## At2g03230 (GCK domain-containing protein), Arabidopsis thaliana

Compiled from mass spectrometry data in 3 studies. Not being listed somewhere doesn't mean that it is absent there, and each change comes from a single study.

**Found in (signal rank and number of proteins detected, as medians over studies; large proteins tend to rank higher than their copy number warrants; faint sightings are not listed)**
• cultured cells: #1100 of 2800 (1 study)
• cell suspension culture: #1500 of 4800 (1 study)

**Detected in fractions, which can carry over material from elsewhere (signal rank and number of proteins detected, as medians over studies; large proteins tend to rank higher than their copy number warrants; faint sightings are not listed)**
• cell suspension culture, soluble fraction: #1300 of 6000 (1 study)

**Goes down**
• Arabidopsis thaliana cell suspension cultures | light-grown vs dark-grown | 3.9× (n=4)